**infB, Translation initiation factor IF-2, Citrobacter rodentium [D2TQ06]**

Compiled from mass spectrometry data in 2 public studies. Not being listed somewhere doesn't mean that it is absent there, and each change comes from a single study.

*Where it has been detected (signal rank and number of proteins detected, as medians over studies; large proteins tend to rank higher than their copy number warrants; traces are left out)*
- colon epithelium (Mus musculus with Citrobacter rodentium) [no. 3800 of 6300 (1 study)]

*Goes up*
- wild-type C. rodentium-attached cells (6 dpi) vs uninfected, in EpCAM+ colonic epithelial cells sorted from distal colon of C57BL/6 mice: 21× (n=3)
- CRM12 C. rodentium-attached cells (6 dpi) vs uninfected, in EpCAM+ colonic epithelial cells sorted from distal colon of C57BL/6 mice: 8.1× (n=3)
- C. rodentium-attached vs non-attached cells, wild-type infection at 6 dpi, in EpCAM+ colonic epithelial cells sorted from distal colon of C57BL/6 mice: 13× (n=3)
- C. rodentium-attached vs non-attached cells, CRM12 infection at 6 dpi, in EpCAM+ colonic epithelial cells sorted from distal colon of C57BL/6 mice: 5.2× (n=3)